28 kDa heat/acid-stable phosphoprotein-like protein (MUSE7), Arabidopsis thaliana

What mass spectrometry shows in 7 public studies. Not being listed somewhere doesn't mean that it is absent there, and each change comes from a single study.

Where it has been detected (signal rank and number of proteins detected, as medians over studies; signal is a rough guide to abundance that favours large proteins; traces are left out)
seedling | #1900 of 3800 (3 studies, 1500 to 2200)
seed | #2900 of 4600 (2 studies, 980 to 4700)

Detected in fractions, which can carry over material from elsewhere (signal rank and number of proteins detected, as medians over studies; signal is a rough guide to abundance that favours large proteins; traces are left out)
leaf, thylakoid membranes | #480 of 2000 (1 study)
seed, polysomes | #1100 of 5300 (1 study)
seed, monosomes | #1400 of 6300 (1 study)

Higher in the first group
48 h vs 26 h after imbibition [seeds of Arabidopsis thaliana Col-0]: 14x (n=3)
imbibed (48 h) vs after-ripened seeds, monosomal fraction [seeds of Arabidopsis thaliana accession Cvi-0]: 2x (n=3)
Cvi-0 vs Col-0, imbibed seeds, polysomal fraction [seeds of Arabidopsis thaliana accession Cvi-0 vs seeds of Arabidopsis thaliana accession Col-0]: 3x (n=3)

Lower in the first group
imbibed (48 h) vs freshly harvested seeds, polysomal fraction [seeds of Arabidopsis thaliana accession Col-0]: 4.2x (n=3)